**Mus musculus ODAD3 Outer dynein arm-docking complex subunit 3 [Q8BSN3]**

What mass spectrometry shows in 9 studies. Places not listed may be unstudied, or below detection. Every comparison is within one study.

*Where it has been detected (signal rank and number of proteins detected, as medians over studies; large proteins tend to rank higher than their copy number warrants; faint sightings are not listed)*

• sperm: no. 1100 of 4600 (2 studies, 790 to 1400)
• alveolar type 2 cells: no. 2300 of 3700 (1 study)
• testis: no. 4200 of 8400 (1 study)
• forebrain: no. 4400 of 7600 (1 study)
• round spermatids: no. 4800 of 7000 (1 study)
• lung: no. 4900 of 7100 (2 studies, 3500 to 6300)

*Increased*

• early diplotene vs late pachytene spermatocytes — sorted male germ cells from mouse testis — 1.8× (n=3)

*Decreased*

• anti-CD40 + IL-4 (40 h) vs naive — B cells purified from lymph nodes of adult C57BL/6 mice — 3.7× (n=3)
• anti-IgM + anti-CD40 + IL-4 (40 h) vs naive — B cells purified from lymph nodes of adult C57BL/6 mice — 1.9× (n=3)
• anti-IgM + IL-4 (40 h) vs naive — B cells purified from lymph nodes of adult C57BL/6 mice — 2.9× (n=3)